## SYNJ1, Synaptojanin-1 in Macaca mulatta

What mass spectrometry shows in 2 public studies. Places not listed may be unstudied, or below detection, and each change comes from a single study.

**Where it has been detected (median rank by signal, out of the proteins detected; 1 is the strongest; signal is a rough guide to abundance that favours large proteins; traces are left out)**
entorhinal cortex  no. 330 of 1300 (1 study)
primary visual cortex  no. 390 of 1200 (1 study)
dorsolateral prefrontal cortex  no. 440 of 1100 (1 study)
pituitary gland  no. 3000 of 7200 (1 study)
spleen  no. 3900 of 6400 (1 study)